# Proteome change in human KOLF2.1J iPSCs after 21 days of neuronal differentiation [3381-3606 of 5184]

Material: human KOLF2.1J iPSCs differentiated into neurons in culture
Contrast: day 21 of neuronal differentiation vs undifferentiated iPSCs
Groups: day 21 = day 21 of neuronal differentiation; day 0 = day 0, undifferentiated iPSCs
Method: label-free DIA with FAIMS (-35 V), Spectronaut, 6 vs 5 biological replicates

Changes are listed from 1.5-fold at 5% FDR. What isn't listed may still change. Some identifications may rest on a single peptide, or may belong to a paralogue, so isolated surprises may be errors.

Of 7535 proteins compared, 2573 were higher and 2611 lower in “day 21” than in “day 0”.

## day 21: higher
CENPV (Centromere protein V); 2.5-fold, 6/6 agree
CIRBP (Cold-inducible RNA-binding protein); 2.5-fold, 6/6 agree
OXCT1 (Succinyl-CoA:3-ketoacid coenzyme A transferase 1, mitochondrial); 2.5-fold, 6/6 agree
USP22 (Ubiquitin carboxyl-terminal hydrolase 22); 2.5-fold, 5/6 agree
NDUFAF4 (NADH dehydrogenase [ubiquinone] 1 alpha subcomplex assembly factor 4); 2.5-fold, 6/6 agree
NDUFB5 (NADH dehydrogenase [ubiquinone] 1 beta subcomplex subunit 5, mitochondrial); 2.5-fold, 6/6 agree
ARPC4 (Actin-related protein 2/3 complex subunit 4); 2.5-fold, 6/6 agree
NDUFAF3 (NADH dehydrogenase [ubiquinone] 1 alpha subcomplex assembly factor 3); 2.5-fold, 6/6 agree
RABGAP1 (Rab GTPase-activating protein 1); 2.5-fold, 6/6 agree
SH3BGRL3 (SH3 domain-binding glutamic acid-rich-like protein 3); 2.5-fold, 6/6 agree
MT-CO1 (Cytochrome c oxidase subunit 1); 2.5-fold, 6/6 agree
MB21D2 (Nucleotidyltransferase MB21D2); 2.5-fold, 6/6 agree
BAG1 (BAG family molecular chaperone regulator 1); 2.5-fold, 6/6 agree
C2CD5 (C2 domain-containing protein 5); 2.5-fold, 6/6 agree
DPY19L1 (Dpy-19 like C-mannosyltransferase 1); 2.5-fold, 5/6 agree
FKBP1A (Peptidyl-prolyl cis-trans isomerase FKBP1A); 2.5-fold, 6/6 agree
FNBP1 (Formin-binding protein 1); 2.5-fold, 6/6 agree
HDHD3 (Haloacid dehalogenase-like hydrolase domain-containing protein 3); 2.5-fold, 6/6 agree
SEPTIN10 (Septin-10); 2.5-fold, 6/6 agree
ATP5F1C (ATP synthase F(1) complex subunit gamma, mitochondrial); 2.5-fold, 6/6 agree
DBR1 (Lariat debranching enzyme); 2.5-fold, 6/6 agree
HOMEZ (Homeobox and leucine zipper protein Homez); 2.5-fold, 6/6 agree
AP1M1 (AP-1 complex subunit mu-1); 2.5-fold, 6/6 agree
FBXO44 (F-box only protein 44); 2.5-fold, 6/6 agree
MAPK8IP1 (C-Jun-amino-terminal kinase-interacting protein 1); 2.5-fold, 6/6 agree
SEPTIN7 (Septin-7); 2.5-fold, 6/6 agree
VPS35 (Vacuolar protein sorting-associated protein 35); 2.5-fold, 6/6 agree
RAB10 (Ras-related protein Rab-10); 2.5-fold, 6/6 agree
PC (Pyruvate carboxylase, mitochondrial); 2.5-fold, 6/6 agree
ADCY5 (Adenylate cyclase type 5); 2.5-fold, 6/6 agree
CLGN (Calmegin); 2.5-fold, 6/6 agree
ZNF768 (Zinc finger protein 768); 2.5-fold, 6/6 agree
BLTP1 (Bridge-like lipid transfer protein family member 1); 2.5-fold, 6/6 agree
QDPR (Dihydropteridine reductase); 2.5-fold, 6/6 agree
NDUFA7 (NADH dehydrogenase [ubiquinone] 1 alpha subcomplex subunit 7); 2.5-fold, 6/6 agree
PLEKHO1 (Pleckstrin homology domain-containing family O member 1); 2.5-fold, 6/6 agree
HSPA13 (Heat shock 70 kDa protein 13); 2.5-fold, 6/6 agree
TMEM245 (Transmembrane protein 245); 2.5-fold, 6/6 agree
BARGIN (Bargin); 2.5-fold, 6/6 agree
PICK1 (PRKCA-binding protein); 2.5-fold, 6/6 agree
RAI14 (Ankycorbin); 2.5-fold, 6/6 agree
ARL15 (ADP-ribosylation factor-like protein 15); 2.5-fold, 6/6 agree
NUAK1 (NUAK family SNF1-like kinase 1); 2.5-fold, 5/5 agree
SLU7 (Pre-mRNA-splicing factor SLU7); 2.4-fold, 3/3 agree
CAPZA2 (F-actin-capping protein subunit alpha-2); 2.4-fold, 6/6 agree
KBTBD6 (Kelch repeat and BTB domain-containing protein 6); 2.4-fold, 6/6 agree
TOMM70 (Mitochondrial import receptor subunit TOM70); 2.4-fold, 6/6 agree
MTCL2 (Microtubule cross-linking factor 2); 2.4-fold, 6/6 agree
PPME1 (Protein phosphatase methylesterase 1); 2.4-fold, 6/6 agree
SCO2 (Protein SCO2 homolog, mitochondrial); 2.4-fold, 6/6 agree
LIPE (Hormone-sensitive lipase); 2.4-fold, 6/6 agree
SNX15 (Sorting nexin-15); 2.4-fold, 6/6 agree
MGRN1 (E3 ubiquitin-protein ligase MGRN1); 2.4-fold, 6/6 agree
TOR2A (Torsin-2A); 2.4-fold, 6/6 agree
FHIP1B (FHF complex subunit HOOK-interacting protein 1B); 2.4-fold, 6/6 agree
PLEKHA3 (Pleckstrin homology domain-containing family A member 3); 2.4-fold, 6/6 agree
RAB7A (Ras-related protein Rab-7a); 2.4-fold, 6/6 agree
TMSB10 (Thymosin beta-10); 2.4-fold, 6/6 agree
NDUFA10 (NADH dehydrogenase [ubiquinone] 1 alpha subcomplex subunit 10, mitochondrial); 2.4-fold, 6/6 agree
GRK2 (Beta-adrenergic receptor kinase 1); 2.4-fold, 6/6 agree
NIPSNAP1 (Protein NipSnap homolog 1); 2.4-fold, 6/6 agree
VPS36 (Vacuolar protein-sorting-associated protein 36); 2.4-fold, 6/6 agree
TOLLIP (Toll-interacting protein); 2.4-fold, 6/6 agree
SNX29 (Sorting nexin-29); 2.4-fold, 6/6 agree
RTL9 (Retrotransposon Gag-like protein 9); 2.4-fold, 6/6 agree
ATP5PO (ATP synthase peripheral stalk subunit OSCP, mitochondrial); 2.4-fold, 6/6 agree
ARHGAP44 (Rho GTPase-activating protein 44); 2.4-fold, 5/5 agree
RCBTB2 (RCC1 and BTB domain-containing protein 2); 2.4-fold, 6/6 agree
CYB5R3 (NADH-cytochrome b5 reductase 3); 2.4-fold, 6/6 agree
EIF4A2 (Eukaryotic initiation factor 4A-II); 2.4-fold, 6/6 agree
MMAA (Methylmalonic aciduria type A protein, mitochondrial); 2.4-fold, 6/6 agree
TRAF3 (TNF receptor-associated factor 3); 2.4-fold, 6/6 agree
SRSF8 (Serine/arginine-rich splicing factor 8); 2.4-fold, 6/6 agree
HGS (Hepatocyte growth factor-regulated tyrosine kinase substrate); 2.4-fold, 6/6 agree
PIGA (Phosphatidylinositol N-acetylglucosaminyltransferase subunit A); 2.4-fold, 6/6 agree
VKORC1L1 (Vitamin K epoxide reductase complex subunit 1-like protein 1); 2.4-fold, 6/6 agree
SLC12A7 (Solute carrier family 12 member 7); 2.4-fold, 6/6 agree
NMT2 (Glycylpeptide N-tetradecanoyltransferase 2); 2.4-fold, 6/6 agree
ATP5MF-PTCD1 (Pentatricopeptide repeat-containing protein 1, mitochondrial); 2.4-fold, 6/6 agree
SOS2 (Son of sevenless homolog 2); 2.4-fold, 6/6 agree
XPNPEP1 (Xaa-Pro aminopeptidase 1); 2.4-fold, 6/6 agree
AKR1A1 (Aldo-keto reductase family 1 member A1); 2.4-fold, 6/6 agree
SH2B2 (SH2B adapter protein 2); 2.4-fold, 6/6 agree
PYROXD1 (Pyridine nucleotide-disulfide oxidoreductase domain-containing protein 1); 2.4-fold, 6/6 agree
RNF41 (E3 ubiquitin-protein ligase NRDP1); 2.4-fold, 6/6 agree
VDAC1 (Non-selective voltage-gated ion channel VDAC1); 2.4-fold, 6/6 agree
PIN1 (Peptidyl-prolyl cis-trans isomerase NIMA-interacting 1); 2.4-fold, 6/6 agree
FXR2 (RNA-binding protein FXR2); 2.4-fold, 6/6 agree
OPA1 (Dynamin-like GTPase OPA1, mitochondrial); 2.4-fold, 6/6 agree
DNAJB2 (DnaJ homolog subfamily B member 2); 2.4-fold, 6/6 agree
SIPA1L3 (Signal-induced proliferation-associated 1-like protein 3); 2.4-fold, 6/6 agree
AKT3 (RAC-gamma serine/threonine-protein kinase); 2.4-fold, 4/5 agree
PPP1R14A (Protein phosphatase 1 regulatory subunit 14A); 2.4-fold, 6/6 agree
CMPK1 (UMP-CMP kinase); 2.4-fold, 6/6 agree
ARHGAP32 (Rho GTPase-activating protein 32); 2.4-fold, 6/6 agree
BRK1 (Protein BRICK1); 2.4-fold, 6/6 agree
CTBP1 (C-terminal-binding protein 1); 2.4-fold, 6/6 agree
DAB2IP (Disabled homolog 2-interacting protein); 2.4-fold, 6/6 agree
CPTP (Ceramide-1-phosphate transfer protein); 2.4-fold, 5/5 agree
GNG4 (Guanine nucleotide-binding protein G(I)/G(S)/G(O) subunit gamma-4); 2.4-fold, 6/6 agree
MSANTD7 (Myb/SANT-like DNA-binding domain-containing protein 7); 2.4-fold, 6/6 agree
SPTAN1 (Spectrin alpha chain, non-erythrocytic 1); 2.4-fold, 6/6 agree
CUTA (Protein CutA); 2.4-fold, 6/6 agree
CISD1 (CDGSH iron-sulfur domain-containing protein 1); 2.4-fold, 6/6 agree
GNAI3 (Guanine nucleotide-binding protein G(i) subunit alpha-3); 2.4-fold, 6/6 agree
SFXN1 (Sideroflexin-1); 2.4-fold, 6/6 agree
VAPA (Vesicle-associated membrane protein-associated protein A); 2.4-fold, 6/6 agree
NATD1 (Protein NATD1); 2.4-fold, 6/6 agree
RAP1GAP2 (Rap1 GTPase-activating protein 2); 2.4-fold, 6/6 agree
MPDU1 (Mannose-P-dolichol utilization defect 1 protein); 2.4-fold, 6/6 agree
NT5C3B (7-methylguanosine phosphate-specific 5'-nucleotidase); 2.4-fold, 6/6 agree
KBTBD2 (Kelch repeat and BTB domain-containing protein 2); 2.4-fold, 6/6 agree
RMND1 (Required for meiotic nuclear division protein 1 homolog); 2.4-fold, 6/6 agree

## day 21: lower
TRIP11 (Thyroid receptor-interacting protein 11); 2.3-fold, 6/6 agree
MAP4K3 (Mitogen-activated protein kinase kinase kinase kinase 3); 2.3-fold, 6/6 agree
TAB2 (TGF-beta-activated kinase 1 and MAP3K7-binding protein 2); 2.3-fold, 6/6 agree
BDH2 (Dehydrogenase/reductase SDR family member 6); 2.3-fold, 6/6 agree
ESYT1 (Extended synaptotagmin-1); 2.3-fold, 6/6 agree
PARP1 (Poly [ADP-ribose] polymerase 1); 2.3-fold, 6/6 agree
ROCK1 (Rho-associated protein kinase 1); 2.3-fold, 6/6 agree
ECPAS (Proteasome adapter and scaffold protein ECM29); 2.3-fold, 6/6 agree
SMARCA5 (SWI/SNF-related matrix-associated actin-dependent regulator of chromatin subfamily A member 5); 2.3-fold, 6/6 agree
TTF2 (Transcription termination factor 2); 2.3-fold, 6/6 agree
ZNF48 (Zinc finger protein 48); 2.3-fold, 6/6 agree
MIOS (GATOR2 complex protein MIOS); 2.3-fold, 6/6 agree
EIF3G (Eukaryotic translation initiation factor 3 subunit G); 2.3-fold, 6/6 agree
INTS14 (Integrator complex subunit 14); 2.3-fold, 6/6 agree
STXBP3 (Syntaxin-binding protein 3); 2.3-fold, 6/6 agree
ETF1 (Eukaryotic peptide chain release factor subunit 1); 2.3-fold, 6/6 agree
POFUT2 (GDP-fucose protein O-fucosyltransferase 2); 2.3-fold, 6/6 agree
ALKBH8 (tRNA (carboxymethyluridine(34)-5-O)-methyltransferase ALKBH8); 2.3-fold, 4/4 agree
TWNK (Twinkle mtDNA helicase); 2.3-fold, 6/6 agree
PRPF3 (U4/U6 small nuclear ribonucleoprotein Prp3); 2.3-fold, 6/6 agree
MPHOSPH10 (U3 small nucleolar ribonucleoprotein protein MPP10); 2.3-fold, 5/6 agree
MMP15 (Matrix metalloproteinase-15); 2.2-fold, 5/5 agree
GTF3C1 (General transcription factor 3C polypeptide 1); 2.2-fold, 6/6 agree
GFPT2 (Glutamine--fructose-6-phosphate aminotransferase [isomerizing] 2); 2.2-fold, 5/5 agree
TBC1D13 (TBC1 domain family member 13); 2.2-fold, 6/6 agree
THOC7 (THO complex subunit 7); 2.2-fold, 6/6 agree
VPS72 (Vacuolar protein sorting-associated protein 72 homolog); 2.2-fold, 6/6 agree
NCAPH2 (Condensin-2 complex subunit H2); 2.2-fold, 3/3 agree
SLC4A1AP (Kanadaptin); 2.2-fold, 6/6 agree
ELOVL5 (Very long chain fatty acid elongase 5); 2.2-fold, 6/6 agree
ARMCX4 (Armadillo repeat-containing X-linked protein 4); 2.2-fold, 6/6 agree
TSEN15 (tRNA splicing endonuclease subunit 15); 2.2-fold, 6/6 agree
GTPBP4 (GTP-binding protein 4); 2.2-fold, 6/6 agree
SLC11A2 (Natural resistance-associated macrophage protein 2); 2.2-fold, 6/6 agree
TRIM37 (E3 ubiquitin-protein ligase TRIM37); 2.2-fold, 3/3 agree
TOR1B (Torsin-1B); 2.2-fold, 3/3 agree
EIF4ENIF1 (Eukaryotic translation initiation factor 4E transporter); 2.2-fold, 6/6 agree
SNRPE (Small nuclear ribonucleoprotein E); 2.2-fold, 6/6 agree
COPZ1 (Coatomer subunit zeta-1); 2.2-fold, 6/6 agree
SCAF8 (SR-related and CTD-associated factor 8); 2.2-fold, 6/6 agree
SF1 (Splicing factor 1); 2.2-fold, 6/6 agree
SRP54 (Signal recognition particle subunit SRP54); 2.2-fold, 6/6 agree
ASAP3 (Arf-GAP with SH3 domain, ANK repeat and PH domain-containing protein 3); 2.2-fold, 6/6 agree
SAE1 (SUMO-activating enzyme subunit 1); 2.2-fold, 6/6 agree
TMX2 (Thioredoxin-related transmembrane protein 2); 2.2-fold, 6/6 agree
LRCH3 (DISP complex protein LRCH3); 2.2-fold, 6/6 agree
DDX23 (Probable ATP-dependent RNA helicase DDX23); 2.2-fold, 6/6 agree
SNTB2 (Beta-2-syntrophin); 2.2-fold, 6/6 agree
SMC1A (Structural maintenance of chromosomes protein 1A); 2.2-fold, 6/6 agree
CHORDC1 (Cysteine and histidine-rich domain-containing protein 1); 2.2-fold, 6/6 agree
KDM5C (Lysine-specific demethylase 5C); 2.2-fold, 6/6 agree
FAR2 (Fatty acyl-CoA reductase 2); 2.2-fold, 6/6 agree
SETDB1 (Histone-lysine N-methyltransferase SETDB1); 2.2-fold, 6/6 agree
BAZ2A (Bromodomain adjacent to zinc finger domain protein 2A); 2.2-fold, 6/6 agree
NHERF2 (Na(+)/H(+) exchange regulatory cofactor NHE-RF2); 2.2-fold, 5/5 agree
EIF4H (Eukaryotic translation initiation factor 4H); 2.2-fold, 6/6 agree
THOC6 (THO complex subunit 6); 2.2-fold, 6/6 agree
FAM50A (Protein FAM50A); 2.2-fold, 6/6 agree
RBM33 (RNA-binding protein 33); 2.2-fold, 6/6 agree
METTL3 (N(6)-adenosine-methyltransferase catalytic subunit METTL3); 2.2-fold, 6/6 agree
MAP3K1 (Mitogen-activated protein kinase kinase kinase 1); 2.2-fold, 5/5 agree
HMGB2 (High mobility group protein B2); 2.2-fold, 6/6 agree
PRPF40A (Pre-mRNA-processing factor 40 homolog A); 2.2-fold, 6/6 agree
POLDIP3 (Polymerase delta-interacting protein 3); 2.2-fold, 6/6 agree
DENND11 (DENN domain-containing protein 11); 2.2-fold, 4/5 agree
SNRPA (U1 small nuclear ribonucleoprotein A); 2.2-fold, 6/6 agree
CBR1 (Carbonyl reductase [NADPH] 1); 2.2-fold, 6/6 agree
ELP6 (Elongator complex protein 6); 2.2-fold, 3/3 agree
IKBIP (Inhibitor of nuclear factor kappa-B kinase-interacting protein); 2.2-fold, 6/6 agree
SYT17 (Synaptotagmin-17); 2.2-fold, 6/6 agree
ZDHHC13 (Palmitoyltransferase ZDHHC13); 2.2-fold, 6/6 agree
PAPOLA (Poly(A) polymerase alpha); 2.2-fold, 6/6 agree
PPP4R2 (Serine/threonine-protein phosphatase 4 regulatory subunit 2); 2.2-fold, 6/6 agree
EDF1 (Endothelial differentiation-related factor 1); 2.2-fold, 6/6 agree
PSIP1 (PC4 and SFRS1-interacting protein); 2.2-fold, 6/6 agree
GART (Trifunctional purine biosynthetic protein adenosine-3); 2.2-fold, 6/6 agree
TIAL1 (Nucleolysin TIAR); 2.2-fold, 6/6 agree
ZNF264 (Zinc finger protein 264); 2.2-fold, 4/4 agree
GCC2 (GRIP and coiled-coil domain-containing protein 2); 2.2-fold, 3/3 agree
P4HA2 (Prolyl 4-hydroxylase subunit alpha-2); 2.2-fold, 6/6 agree
PPP6R3 (Serine/threonine-protein phosphatase 6 regulatory subunit 3); 2.2-fold, 6/6 agree
CCDC97 (Coiled-coil domain-containing protein 97); 2.2-fold, 5/5 agree
MTMR14 (Phosphatidylinositol-3,5-bisphosphate 3-phosphatase MTMR14); 2.2-fold, 6/6 agree
SMC5 (Structural maintenance of chromosomes protein 5); 2.2-fold, 6/6 agree
ZNF277 (Zinc finger protein 277); 2.2-fold, 3/3 agree
ATXN7L3 (Ataxin-7-like protein 3); 2.2-fold, 6/6 agree
FTSJ1 (tRNA (cytidine(32)/guanosine(34)-2'-O)-methyltransferase); 2.2-fold, 6/6 agree
SELENOH (Selenoprotein H); 2.2-fold, 6/6 agree
RPL26/RPL26L1 (Large ribosomal subunit protein uL24); 2.2-fold, 6/6 agree
PRPF4 (U4/U6 small nuclear ribonucleoprotein Prp4); 2.2-fold, 6/6 agree
NME7 (Nucleoside diphosphate kinase homolog 7); 2.2-fold, 6/6 agree
DVL2 (Segment polarity protein dishevelled homolog DVL-2); 2.2-fold, 6/6 agree
RPAP3 (RNA polymerase II-associated protein 3); 2.2-fold, 6/6 agree
FGFBP3 (Fibroblast growth factor-binding protein 3); 2.2-fold, 6/6 agree
GABPB1 (GA-binding protein subunit beta-1); 2.2-fold, 2/2 agree
PIH1D1 (PIH1 domain-containing protein 1); 2.2-fold, 6/6 agree
TRMT5 (tRNA (guanine(37)-N(1))-methyltransferase); 2.2-fold, 6/6 agree
EIF2S2 (Eukaryotic translation initiation factor 2 subunit 2); 2.2-fold, 6/6 agree
TOX4 (TOX high mobility group box family member 4); 2.2-fold, 6/6 agree
PRDX6 (Peroxiredoxin-6); 2.2-fold, 6/6 agree
HAUS3 (HAUS augmin-like complex subunit 3); 2.2-fold, 5/5 agree
CACNG4 (Voltage-dependent calcium channel gamma-4 subunit); 2.2-fold, 6/6 agree
SMARCD1 (SWI/SNF-related matrix-associated actin-dependent regulator of chromatin subfamily D member 1); 2.2-fold, 6/6 agree
ZFAND3 (AN1-type zinc finger protein 3); 2.2-fold, 2/2 agree
ZNF574 (Zinc finger protein 574); 2.2-fold, 6/6 agree
SART1 (U4/U6.U5 tri-snRNP-associated protein 1); 2.2-fold, 6/6 agree
EEF1B2 (Elongation factor 1-beta); 2.2-fold, 6/6 agree
SRCAP (Helicase SRCAP); 2.2-fold, 6/6 agree
CC2D1B (Coiled-coil and C2 domain-containing protein 1B); 2.2-fold, 6/6 agree
MGAT2 (Alpha-1,6-mannosyl-glycoprotein 2-beta-N-acetylglucosaminyltransferase); 2.2-fold, 6/6 agree
ZNF207 (BUB3-interacting and GLEBS motif-containing protein ZNF207); 2.2-fold, 6/6 agree
SNW1 (SNW domain-containing protein 1); 2.2-fold, 6/6 agree
TEAD3 (Transcriptional enhancer factor TEF-5); 2.2-fold, 6/6 agree